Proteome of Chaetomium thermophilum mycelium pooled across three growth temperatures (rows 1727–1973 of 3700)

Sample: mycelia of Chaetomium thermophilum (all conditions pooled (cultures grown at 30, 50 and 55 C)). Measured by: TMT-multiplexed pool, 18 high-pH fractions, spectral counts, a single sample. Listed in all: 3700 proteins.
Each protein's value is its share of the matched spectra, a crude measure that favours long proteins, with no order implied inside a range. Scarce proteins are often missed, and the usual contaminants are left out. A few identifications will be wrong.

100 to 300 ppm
{"symbol": "CSM1", "description": "Protein CMS1"}
{"symbol": "CTHT_0000320", "description": "RING-type E3 ubiquitin transferase"}
{"symbol": "CTHT_0000950", "description": "Armadillo-like helical domain-containing protein"}
{"symbol": "CTHT_0001620", "description": "MINDY deubiquitinase domain-containing protein"}
{"symbol": "CTHT_0001820", "description": "Aminotransferase-like protein"}
{"symbol": "CTHT_0001990", "description": "Acid phosphatase-like protein"}
{"symbol": "CTHT_0002040", "description": "Serine/threonine-protein phosphatase"}
{"symbol": "CTHT_0002160", "description": "Nifu-like protein"}
{"symbol": "CTHT_0002180", "description": "Putative thij/pfpi family protein"}
{"symbol": "CTHT_0003080", "description": "MGS207 protein"}
{"symbol": "CTHT_0003250", "description": "Translation machinery-associated protein 22"}
{"symbol": "CTHT_0004630", "description": "Gamma-glutamyltranspeptidase-like protein"}
{"symbol": "CTHT_0004720", "description": "Uncharacterized protein"}
{"symbol": "CTHT_0004730", "description": "Pirin-like protein"}
{"symbol": "CTHT_0005040", "description": "Calponin-homology (CH) domain-containing protein"}
{"symbol": "CTHT_0005530", "description": "Methyltransferase type 11 domain-containing protein"}
{"symbol": "CTHT_0005670", "description": "non-specific serine/threonine protein kinase"}
{"symbol": "CTHT_0005770", "description": "Protein arginine N-methyltransferase"}
{"symbol": "CTHT_0006540", "description": "Ribosomal protein S15-like protein"}
{"symbol": "CTHT_0006960", "description": "RNA splicing factor (Pad-1)-like protein"}
{"symbol": "CTHT_0007020", "description": "Uncharacterized protein"}
{"symbol": "CTHT_0007140", "description": "Autophagy-related protein 27"}
{"symbol": "CTHT_0007530", "description": "lytic cellulose monooxygenase (C4-dehydrogenating)"}
{"symbol": "CTHT_0008120", "description": "Putative pre-mRNA splicing protein"}
{"symbol": "CTHT_0008190", "description": "NONE-like protein"}
{"symbol": "CTHT_0008420", "description": "CID domain-containing protein"}
{"symbol": "CTHT_0008620", "description": "GTP-binding protein"}
{"symbol": "CTHT_0008650", "description": "Genetic interactor of prohibitins 3, mitochondrial"}
{"symbol": "CTHT_0009470", "description": "RNA helicase"}
{"symbol": "CTHT_0009900", "description": "ethanolamine kinase"}
{"symbol": "CTHT_0009920", "description": "Putative bhlh/zip transcription factor"}
{"symbol": "CTHT_0009980", "description": "Large ribosomal subunit protein uL2m"}
{"symbol": "CTHT_0010030", "description": "Probable acetate kinase"}
{"symbol": "CTHT_0010050", "description": "Putative RNA splicing factor"}
{"symbol": "CTHT_0010150", "description": "PUM-HD domain-containing protein"}
{"symbol": "CTHT_0010920", "description": "Uncharacterized protein"}
{"symbol": "CTHT_0011590", "description": "ARP2/3 complex 20 kDa subunit-like protein"}
{"symbol": "CTHT_0012080", "description": "Transmembrane protein"}
{"symbol": "CTHT_0012700", "description": "CREG-like beta-barrel domain-containing protein"}
{"symbol": "CTHT_0012900", "description": "chitinase"}
{"symbol": "CTHT_0013210", "description": "Metallo-beta-lactamase domain-containing protein"}
{"symbol": "CTHT_0013260", "description": "Uncharacterized protein"}
{"symbol": "CTHT_0013680", "description": "Elongator complex protein 1"}
{"symbol": "CTHT_0014300", "description": "Ribosomal RNA-processing protein 43"}
{"symbol": "CTHT_0014790", "description": "Lipoyl synthase, mitochondrial"}
{"symbol": "CTHT_0015680", "description": "SANT domain-containing protein"}
{"symbol": "CTHT_0015770", "description": "Kynurenine formamidase"}
{"symbol": "CTHT_0015880", "description": "tRNA (uracil(54)-C(5))-methyltransferase"}
{"symbol": "CTHT_0015930", "description": "Chromatin modification-related protein EAF3"}
{"symbol": "CTHT_0016400", "description": "Tubulin folding cofactor C-like protein"}
{"symbol": "CTHT_0016500", "description": "Transcription initiation factor TFIID subunit 12 domain-containing protein"}
{"symbol": "CTHT_0016550", "description": "alpha-1,2-Mannosidase"}
{"symbol": "CTHT_0016670", "description": "Ubiquitin-conjugating enzyme E2-16 kDa"}
{"symbol": "CTHT_0017090", "description": "Histone H1"}
{"symbol": "CTHT_0017440", "description": "Uncharacterized protein"}
{"symbol": "CTHT_0017450", "description": "Translation initiation factor IF-2, mitochondrial"}
{"symbol": "CTHT_0017500", "description": "RBR-type E3 ubiquitin transferase"}
{"symbol": "CTHT_0018080", "description": "AB hydrolase-1 domain-containing protein"}
{"symbol": "CTHT_0018570", "description": "Alpha/beta hydrolase fold-3 domain-containing protein"}
{"symbol": "CTHT_0019020", "description": "Alpha-acetolactate decarboxylase"}
{"symbol": "CTHT_0019130", "description": "Oxidoreductase-like protein"}
{"symbol": "CTHT_0019570", "description": "biotin synthase"}
{"symbol": "CTHT_0019790", "description": "F-box domain-containing protein"}
{"symbol": "CTHT_0019810", "description": "NmrA-like domain-containing protein"}
{"symbol": "CTHT_0019920", "description": "Uncharacterized protein"}
{"symbol": "CTHT_0020070", "description": "ARID domain-containing protein"}
{"symbol": "CTHT_0020200", "description": "Putative phenylalanine protein"}
{"symbol": "CTHT_0020870", "description": "ABM domain-containing protein"}
{"symbol": "CTHT_0020930_2", "description": "Putative holocytochrome-c1 synthase"}
{"symbol": "CTHT_0021100", "description": "Cyanovirin-N domain-containing protein"}
{"symbol": "CTHT_0022160", "description": "Putative phosphoinositide binding protein"}
{"symbol": "CTHT_0022180", "description": "Uncharacterized protein"}
{"symbol": "CTHT_0022810", "description": "3-dehydrosphinganine reductase"}
{"symbol": "CTHT_0023010", "description": "GH16 domain-containing protein"}
{"symbol": "CTHT_0023200", "description": "non-specific serine/threonine protein kinase"}
{"symbol": "CTHT_0023760", "description": "cAMP-dependent protein kinase"}
{"symbol": "CTHT_0024080", "description": "Uncharacterized protein"}
{"symbol": "CTHT_0024350", "description": "NADH-ubiquinone oxidoreductase B15 subunit"}
{"symbol": "CTHT_0025000", "description": "Putative mitochondrial fusion protein"}
{"symbol": "CTHT_0025180", "description": "Uncharacterized protein"}
{"symbol": "CTHT_0025930", "description": "Cleavage and polyadenylation specificity factor subunit 5"}
{"symbol": "CTHT_0026210", "description": "TATA-binding protein-associated factor mot1"}
{"symbol": "CTHT_0026940", "description": "Ribosome assembly protein 1"}
{"symbol": "CTHT_0027420", "description": "Peroxisomal adenine nucleotide transporter 1"}
{"symbol": "CTHT_0027690", "description": "NADH dehydrogenase [ubiquinone] 1 alpha subcomplex subunit"}
{"symbol": "CTHT_0027810", "description": "Glycine cleavage system H protein"}
{"symbol": "CTHT_0028180", "description": "Hypercellular protein hypA-like protein"}
{"symbol": "CTHT_0028750", "description": "DNA polymerase"}
{"symbol": "CTHT_0029180", "description": "Glutathione peroxidase"}
{"symbol": "CTHT_0029230", "description": "Dipeptidase"}
{"symbol": "CTHT_0029240", "description": "Ribosomal protein s13-like protein"}
{"symbol": "CTHT_0029640", "description": "Arylalkylamine N-acetyltransferase-like protein"}
{"symbol": "CTHT_0030140", "description": "DNA-directed RNA polymerases I, II, and III subunit RPABC1"}
{"symbol": "CTHT_0030290", "description": "Zinc finger domain-containing protein"}
{"symbol": "CTHT_0030630", "description": "NECAP PHear domain-containing protein"}
{"symbol": "CTHT_0030670", "description": "GST C-terminal domain-containing protein"}
{"symbol": "CTHT_0031070", "description": "Tetratricopeptide repeat domain-containing protein"}
{"symbol": "CTHT_0031120", "description": "Uncharacterized protein"}
{"symbol": "CTHT_0031150", "description": "Acyltransferase-like protein"}
{"symbol": "CTHT_0031440", "description": "C2H2-type domain-containing protein"}
{"symbol": "CTHT_0031880", "description": "NADP-dependent oxidoreductase domain-containing protein"}
{"symbol": "CTHT_0032280", "description": "Ribose-phosphate pyrophosphokinase 1"}
{"symbol": "CTHT_0032460", "description": "Large ribosomal subunit protein mL44"}
{"symbol": "CTHT_0032540", "description": "pyridoxal 5'-phosphate synthase"}
{"symbol": "CTHT_0032550", "description": "TAP42-like protein"}
{"symbol": "CTHT_0032850", "description": "Oxidoreductase-like protein"}
{"symbol": "CTHT_0033180", "description": "Cell division control protein 73 C-terminal domain-containing protein"}
{"symbol": "CTHT_0033440", "description": "Uncharacterized protein"}
{"symbol": "CTHT_0033450", "description": "Uncharacterized protein"}
{"symbol": "CTHT_0033900", "description": "RRM domain-containing protein"}
{"symbol": "CTHT_0034520", "description": "Chorismate mutase"}
{"symbol": "CTHT_0034800", "description": "Anthranilate phosphoribosyltransferase-like protein"}
{"symbol": "CTHT_0034980", "description": "Mitochondrial import inner membrane translocase subunit TIM54"}
{"symbol": "CTHT_0035090", "description": "Putative heme binding protein"}
{"symbol": "CTHT_0035420", "description": "PWI domain-containing protein"}
{"symbol": "CTHT_0035490", "description": "Phosphoprotein phosphatase-like protein"}
{"symbol": "CTHT_0035590", "description": "Glutamine amidotransferase domain-containing protein"}
{"symbol": "CTHT_0035830", "description": "Signal peptidase complex catalytic subunit SEC11"}
{"symbol": "CTHT_0036260", "description": "Very-long-chain 3-oxoacyl-CoA reductase"}
{"symbol": "CTHT_0036510", "description": "DNA damage-binding protein 1"}
{"symbol": "CTHT_0037080", "description": "Phosphatase-like protein"}
{"symbol": "CTHT_0037230", "description": "Serine-threonine rich protein"}
{"symbol": "CTHT_0037250", "description": "Acylglycerone-phosphate reductase-like protein"}
{"symbol": "CTHT_0037280", "description": "Uncharacterized protein"}
{"symbol": "CTHT_0037530", "description": "Transmembrane 9 superfamily member"}
{"symbol": "CTHT_0037850", "description": "Tr-type G domain-containing protein"}
{"symbol": "CTHT_0039110", "description": "Mitogen-activated protein kinase"}
{"symbol": "CTHT_0039330", "description": "ATP synthase f chain-like protein"}
{"symbol": "CTHT_0039760", "description": "Mating factor A secretion protein STE6-like protein"}
{"symbol": "CTHT_0039950", "description": "Copper acquisition factor BIM1-like domain-containing protein"}
{"symbol": "CTHT_0040880", "description": "Protein HIR"}
{"symbol": "CTHT_0041320", "description": "Ring finger-like protein"}
{"symbol": "CTHT_0041720", "description": "Endosomal peripheral membrane protein"}
{"symbol": "CTHT_0041820", "description": "Cyclin-dependent kinase 1"}
{"symbol": "CTHT_0043420", "description": "Catechol 1,2-dioxygenase-like protein"}
{"symbol": "CTHT_0043460", "description": "Large ribosomal subunit protein uL6m"}
{"symbol": "CTHT_0043980", "description": "Uncharacterized protein"}
{"symbol": "CTHT_0044110", "description": "non-specific serine/threonine protein kinase"}
{"symbol": "CTHT_0044150", "description": "Peptide-methionine (R)-S-oxide reductase"}
{"symbol": "CTHT_0044530", "description": "Methyltransferase domain-containing protein"}
{"symbol": "CTHT_0045070", "description": "Aldehyde dehydrogenase"}
{"symbol": "CTHT_0045110", "description": "Acetyltransferase-like protein"}
{"symbol": "CTHT_0046010", "description": "Tubulin gamma chain"}
{"symbol": "CTHT_0046360", "description": "Pseudouridine synthase RsuA/RluA-like domain-containing protein"}
{"symbol": "CTHT_0046490", "description": "Peptide hydrolase"}
{"symbol": "CTHT_0046600", "description": "F-box domain-containing protein"}
{"symbol": "CTHT_0046920", "description": "GTPase-like protein"}
{"symbol": "CTHT_0047340", "description": "Endo-1,3(4)-beta-glucanase-like protein"}
{"symbol": "CTHT_0047760", "description": "Putative WD repeat protein"}
{"symbol": "CTHT_0048290", "description": "Putative phosphatidylinositol 4,5-bisphosphate protein"}
{"symbol": "CTHT_0048320", "description": "Autophagy-related protein 9"}
{"symbol": "CTHT_0048400", "description": "Uncharacterized protein"}
{"symbol": "CTHT_0048460", "description": "Oxidation resistance protein 1"}
{"symbol": "CTHT_0048540", "description": "Ubiquinone biosynthesis protein"}
{"symbol": "CTHT_0048770", "description": "Metallo-beta-lactamase domain-containing protein"}
{"symbol": "CTHT_0049080", "description": "Arginase"}
{"symbol": "CTHT_0049280", "description": "Mtf2-like C-terminal domain-containing protein"}
{"symbol": "CTHT_0049530", "description": "NAD-dependent epimerase/dehydratase domain-containing protein"}
{"symbol": "CTHT_0049650", "description": "Putative transport protein"}
{"symbol": "CTHT_0051060", "description": "Pre-mRNA splicing factor prp1-like protein"}
{"symbol": "CTHT_0051220", "description": "Uncharacterized protein"}
{"symbol": "CTHT_0051260", "description": "FAD dependent oxidoreductase domain-containing protein"}
{"symbol": "CTHT_0051400", "description": "Multiprotein-bridging factor 1"}
{"symbol": "CTHT_0051420", "description": "Dienelactone hydrolase domain-containing protein"}
{"symbol": "CTHT_0051960", "description": "MICOS complex subunit MIC12"}
{"symbol": "CTHT_0052340", "description": "Pre-mRNA-splicing factor SPF27"}
{"symbol": "CTHT_0052420", "description": "Protein BZZ1"}
{"symbol": "CTHT_0052430", "description": "GAF domain-containing protein"}
{"symbol": "CTHT_0052720", "description": "Uncharacterized protein"}
{"symbol": "CTHT_0052810", "description": "Vacuolar-sorting protein SNF7"}
{"symbol": "CTHT_0053100", "description": "Mitochondrial intermediate peptidase"}
{"symbol": "CTHT_0053150", "description": "non-specific serine/threonine protein kinase"}
{"symbol": "CTHT_0053160", "description": "Putative nuclear fusion protein"}
{"symbol": "CTHT_0053810", "description": "Condensin complex subunit 2"}
{"symbol": "CTHT_0054380", "description": "Uncharacterized protein"}
{"symbol": "CTHT_0054760", "description": "non-specific serine/threonine protein kinase"}
{"symbol": "CTHT_0054770", "description": "Putative carbohydrate binding protein"}
{"symbol": "CTHT_0054870", "description": "Ubiquitin-protein ligase-like protein"}
{"symbol": "CTHT_0055280", "description": "nicotinamidase"}
{"symbol": "CTHT_0055350", "description": "60S ribosomal protein L44-like protein"}
{"symbol": "CTHT_0055670", "description": "Enoyl-CoA hydratase domain-containing protein 3, mitochondrial"}
{"symbol": "CTHT_0056140", "description": "Putative splicing factor"}
{"symbol": "CTHT_0056430", "description": "Putative mitochondrial chaperone protein"}
{"symbol": "CTHT_0056440", "description": "Small ribosomal subunit protein uS11m"}
{"symbol": "CTHT_0056910", "description": "Protein CSN12 homolog"}
{"symbol": "CTHT_0057070", "description": "DNA-directed RNA polymerases I and III subunit RPAC1"}
{"symbol": "CTHT_0057330", "description": "Fumarylacetoacetase-like C-terminal domain-containing protein"}
{"symbol": "CTHT_0057380", "description": "Uncharacterized protein"}
{"symbol": "CTHT_0057400", "description": "BAH domain-containing protein"}
{"symbol": "CTHT_0057450", "description": "Ubiquitin-like protein"}
{"symbol": "CTHT_0057860", "description": "Peroxisomal ATPase PEX6"}
{"symbol": "CTHT_0058270", "description": "DUF7624 domain-containing protein"}
{"symbol": "CTHT_0058510", "description": "Bromo domain-containing protein"}
{"symbol": "CTHT_0058830", "description": "Nascent polypeptide-associated complex subunit alpha-like UBA domain-containing protein"}
{"symbol": "CTHT_0058840", "description": "Phospho-2-dehydro-3-deoxyheptonate aldolase"}
{"symbol": "CTHT_0059120", "description": "Putative COP9 signalosome protein"}
{"symbol": "CTHT_0059270", "description": "J domain-containing protein"}
{"symbol": "CTHT_0059340", "description": "Adenylyl-sulfate kinase"}
{"symbol": "CTHT_0060020", "description": "Chromosome disjunction protein 3"}
{"symbol": "CTHT_0060050", "description": "Uncharacterized protein"}
{"symbol": "CTHT_0060600", "description": "COX assembly mitochondrial protein"}
{"symbol": "CTHT_0061020", "description": "pyridoxal kinase"}
{"symbol": "CTHT_0061180", "description": "Pre-mRNA-processing protein 45"}
{"symbol": "CTHT_0061260", "description": "Putative inositol polyphosphate protein"}
{"symbol": "CTHT_0061570", "description": "Protein kinase domain-containing protein"}
{"symbol": "CTHT_0061600", "description": "Small ribosomal subunit protein mS41"}
{"symbol": "CTHT_0062200", "description": "ATP-binding cassette transporter protein YOR1-like protein"}
{"symbol": "CTHT_0062750", "description": "Target of rapamycin complex subunit LST8"}
{"symbol": "CTHT_0062990", "description": "MYND-type domain-containing protein"}
{"symbol": "CTHT_0063020", "description": "Endoplasmic reticulum-Golgi intermediate compartment protein"}
{"symbol": "CTHT_0063260", "description": "Carboxypeptidase"}
{"symbol": "CTHT_0063490", "description": "N-acetyltransferase domain-containing protein"}
{"symbol": "CTHT_0063700", "description": "Uncharacterized protein"}
{"symbol": "CTHT_0064060", "description": "Metalloprotease MEP1-like protein"}
{"symbol": "CTHT_0064090", "description": "Rhodanese-like domain-containing protein"}
{"symbol": "CTHT_0065220", "description": "DUF1996 domain-containing protein"}
{"symbol": "CTHT_0065260", "description": "Small nuclear ribonucleoprotein Sm D3"}
{"symbol": "CTHT_0065750", "description": "RING-type E3 ubiquitin transferase"}
{"symbol": "CTHT_0065860", "description": "Translocon-associated protein subunit alpha"}
{"symbol": "CTHT_0066250", "description": "2-nitropropane dioxygenase-like protein"}
{"symbol": "CTHT_0066650", "description": "Phospholipase/carboxylesterase/thioesterase domain-containing protein"}
{"symbol": "CTHT_0067740", "description": "N(6)-L-threonylcarbamoyladenine synthase"}
{"symbol": "CTHT_0067870", "description": "Small ribosomal subunit protein uS9m"}
{"symbol": "CTHT_0068610", "description": "Uncharacterized protein"}
{"symbol": "CTHT_0068710", "description": "Superoxide dismutase"}
{"symbol": "CTHT_0069340", "description": "Leucine rich repeat domain-containing protein"}
{"symbol": "CTHT_0069640", "description": "Putative phosphatidylinositol transporter protein"}
{"symbol": "CTHT_0069830", "description": "DNA ligase"}
{"symbol": "CTHT_0070460", "description": "Mediator complex subunit 15 KIX domain-containing protein"}
{"symbol": "CTHT_0070650", "description": "Iron-sulfur cluster assembly factor IBA57 homolog, mitochondrial"}
{"symbol": "CTHT_0071030", "description": "Uncharacterized protein"}
{"symbol": "CTHT_0071380", "description": "Large ribosomal subunit protein uL13m"}
{"symbol": "CTHT_0071400", "description": "PB1 domain-containing protein"}
{"symbol": "CTHT_0071530", "description": "Pre-mRNA-splicing factor"}
{"symbol": "CTHT_0071590", "description": "RRM domain-containing protein"}
{"symbol": "CTHT_0071880", "description": "Aldo-keto reductase-like protein"}
{"symbol": "CTHT_0071990", "description": "Copper transport protein"}
{"symbol": "CTHT_0072180", "description": "Large ribosomal subunit protein uL15/eL18 domain-containing protein"}
{"symbol": "CTHT_0072210", "description": "Small ribosomal subunit protein bS6m"}
{"symbol": "CTHT_0072480", "description": "dihydroxy-acid dehydratase"}
{"symbol": "CTHT_0073240", "description": "SWI5-dependent HO expression protein 3"}
{"symbol": "ELYS", "description": "Protein ELYS"}
{"symbol": "HT_0057260", "description": "Ribosome biogenesis regulatory protein homolog"}
{"symbol": "MDE1", "description": "Methylthioribulose-1-phosphate dehydratase"}
{"symbol": "NDC1", "description": "Nucleoporin NDC1"}
{"symbol": "NUP85", "description": "Nucleoporin NUP85"}
{"symbol": "SCS3", "description": "Acyl-coenzyme A diphosphatase SCS3"}